## LOC_Os03g46340 Os03g0666200 protein, Oryza sativa

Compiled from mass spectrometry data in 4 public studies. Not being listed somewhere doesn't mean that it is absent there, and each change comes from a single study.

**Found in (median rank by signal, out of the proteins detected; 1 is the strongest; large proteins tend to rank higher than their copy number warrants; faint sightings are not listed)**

leaf (Oryza sativa with Magnaporthe oryzae) — #570 of 2300 (1 study)
leaf — #1500 of 6200 (3 studies, 840 to 3800)
shoot (Oryza sativa with Rhizoctonia solani) — #1600 of 4300 (1 study)
shoot — #1800 of 4300 (1 study)